Non-specific serine/threonine protein kinase (RPS6KA3), Canis lupus [A0A5F4CXJ9]

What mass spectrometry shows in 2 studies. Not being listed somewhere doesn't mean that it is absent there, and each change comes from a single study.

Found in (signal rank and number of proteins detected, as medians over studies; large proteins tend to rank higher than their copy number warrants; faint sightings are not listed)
endothelial colony-forming cells	no. 280 of 7200 (1 study)

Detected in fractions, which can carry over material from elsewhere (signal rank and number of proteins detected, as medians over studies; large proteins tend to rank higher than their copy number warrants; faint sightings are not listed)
distal colon, mucus	no. 680 of 3600 (1 study)
proximal colon, mucus	no. 830 of 3200 (1 study)